Title: Akkermansia muciniphila Amuc_0996 – ABC transporter related

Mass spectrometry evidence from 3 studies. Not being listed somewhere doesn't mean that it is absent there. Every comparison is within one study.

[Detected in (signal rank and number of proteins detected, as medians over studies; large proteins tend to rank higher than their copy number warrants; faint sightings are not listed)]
• cultured cells [#470 of 1100 (2 studies, 460 to 480)]

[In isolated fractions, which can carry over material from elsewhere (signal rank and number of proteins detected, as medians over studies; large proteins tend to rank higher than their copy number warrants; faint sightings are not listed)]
• cultured cells, extracellular vesicles [#360 of 1200 (1 study)]

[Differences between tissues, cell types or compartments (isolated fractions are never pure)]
• secreted fractions of Akkermansia muciniphila culture medium; extracellular vesicles vs EV-free supernatant: 7.3x higher (n=3)